H+transporting two-sector ATPase delta/epsilon subunit (ZMO0242), Zymomonas mobilis

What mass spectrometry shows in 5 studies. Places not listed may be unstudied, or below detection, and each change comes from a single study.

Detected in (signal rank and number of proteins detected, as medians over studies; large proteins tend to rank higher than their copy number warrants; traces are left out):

cultured cells  rank 340 of 1500 (5 studies, 270 to 490)

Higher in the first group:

Zymomonas mobilis ZM4 cultures grown anaerobically; 50% hydrolysate vs minimal medium: 1.5-fold (n=3)
Zymomonas mobilis ZM4 cultures grown anaerobically; 100% hydrolysate vs minimal medium: 2.1-fold (n=3)

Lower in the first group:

Zymomonas mobilis ZM4 cells grown in rich medium with glucose; aerobic vs anaerobic growth, rich medium, growth phase: 1.9-fold (n=3)
Zymomonas mobilis ZM4 cells grown in rich medium with glucose; aerobic vs anaerobic growth, rich medium, stationary phase: 1.8-fold (n=3)
Zymomonas mobilis ZM4 cells grown in minimal medium with glucose vs Zymomonas mobilis ZM4 cells grown in rich medium with glucose; minimal vs rich medium, anaerobic, growth phase: 1.6-fold (n=3)